Anionic cecal metabolites in mice on a fiber-rich versus a fiber-free diet

Female BALB/c mice under specific-pathogen-free conditions were fed either a fiber-rich or a fiber-free diet for 40 days, and the organic acids in their cecal contents were compared by capillary electrophoresis–mass spectrometry in negative ion mode. Fermentation of fiber by gut bacteria yields short-chain fatty acids such as butyrate, and plant cell walls release phenolic acids such as ferulic acid.

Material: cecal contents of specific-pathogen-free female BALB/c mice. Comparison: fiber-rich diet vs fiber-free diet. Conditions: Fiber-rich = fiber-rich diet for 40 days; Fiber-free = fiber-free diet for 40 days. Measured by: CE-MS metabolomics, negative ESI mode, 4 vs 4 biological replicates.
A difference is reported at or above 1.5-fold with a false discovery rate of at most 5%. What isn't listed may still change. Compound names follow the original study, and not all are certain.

Of 60 compounds tested, 22 were higher and 8 lower in “Fiber-rich” than in “Fiber-free”.

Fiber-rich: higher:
{"compound": "Ferulic acid", "fold": "23-fold", "consistent_replicates": "4/4"}
{"compound": "Dodecanedioic acid", "fold": "16-fold", "consistent_replicates": "4/4"}
{"compound": "Glucuronic acid", "fold": "13-fold", "consistent_replicates": "4/4"}
{"compound": "Malic acid", "fold": "12-fold", "consistent_replicates": "4/4"}
{"compound": "Citric acid", "fold": "12-fold", "consistent_replicates": "4/4"}
{"compound": "Sebacic acid", "fold": "7.5-fold", "consistent_replicates": "4/4"}
{"compound": "3-(4-Hydroxyphenyl)propionic acid", "fold": "6.9-fold", "consistent_replicates": "4/4"}
{"compound": "Malonic acid", "fold": "5.3-fold", "consistent_replicates": "4/4"}
{"compound": "3-Hydroxybutyric acid", "fold": "5.1-fold", "consistent_replicates": "4/4"}
{"compound": "N-Acetylmuramic acid", "fold": "4.9-fold", "consistent_replicates": "4/4"}
{"compound": "N-Acetylneuraminic acid", "fold": "4.8-fold", "consistent_replicates": "4/4"}
{"compound": "Azelaic acid", "fold": "4.6-fold", "consistent_replicates": "4/4"}
{"compound": "Fumaric acid", "fold": "3.9-fold", "consistent_replicates": "4/4"}
{"compound": "Lactic acid", "fold": "2.8-fold", "consistent_replicates": "4/4"}
{"compound": "Nicotinic acid", "fold": "2.8-fold", "consistent_replicates": "4/4"}
{"compound": "Glyceric acid", "fold": "2.7-fold", "consistent_replicates": "4/4"}
{"compound": "Butyric acid", "fold": "2.7-fold", "consistent_replicates": "4/4"}
{"compound": "2-Hydroxyglutaric acid", "fold": "2.6-fold", "consistent_replicates": "4/4"}
{"compound": "Uric acid", "fold": "2-fold", "consistent_replicates": "4/4"}
{"compound": "N-Acetylmethionine", "fold": "2-fold", "consistent_replicates": "4/4"}
{"compound": "Glycolic acid", "fold": "1.8-fold", "consistent_replicates": "4/4"}
{"compound": "2-Hydroxypentanoic acid", "fold": "1.7-fold", "consistent_replicates": "4/4"}

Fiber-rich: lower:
{"metabolite": "Cholic acid", "fold": "3.9-fold", "consistent_replicates": "4/4"}
{"metabolite": "Taurocholic acid", "fold": "3.4-fold", "consistent_replicates": "4/4"}
{"metabolite": "Glycocholic acid", "fold": "3.1-fold", "consistent_replicates": "2/2"}
{"metabolite": "S-Sulfocysteine", "fold": "3-fold", "consistent_replicates": "4/4"}
{"metabolite": "Valeric acid", "fold": "2.8-fold", "consistent_replicates": "4/4"}
{"metabolite": "Isovaleric acid", "fold": "1.9-fold", "consistent_replicates": "4/4"}
{"metabolite": "Nonanoic acid", "fold": "1.7-fold", "consistent_replicates": "3/3"}

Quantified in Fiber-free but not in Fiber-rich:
{"compound": "6-Hydroxyhexanoic acid", "replicates_detected": "4/4"}

Ferulic acid, a phenolic acid bound to plant cell walls, shows the largest rise on the fiber-rich diet, alongside dicarboxylic acids, TCA cycle intermediates, glucuronic acid and butyrate. Cholic acid and its taurine and glycine conjugates are lower, as are valerate and isovalerate. The two diets differ in overall composition as well as in fiber, so some of these differences may reflect other feed ingredients.